Title: PP_5732 – Metal-binding protein, Pseudomonas putida [A0A140FWT6]

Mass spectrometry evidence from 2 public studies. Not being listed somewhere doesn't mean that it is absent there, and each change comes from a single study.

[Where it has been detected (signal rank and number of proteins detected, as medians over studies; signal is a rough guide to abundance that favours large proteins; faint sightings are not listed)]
- cultured cells: no. 1200 of 2900 (2 studies, 1100 to 1300)

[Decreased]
- 0.5 uM PQQ vs DMSO, start-phase culture — Pseudomonas putida KT2440 cells — 2.2× (n=4)
- 50 uM PQQ vs DMSO, start-phase culture — Pseudomonas putida KT2440 cells — 6.6× (n=4)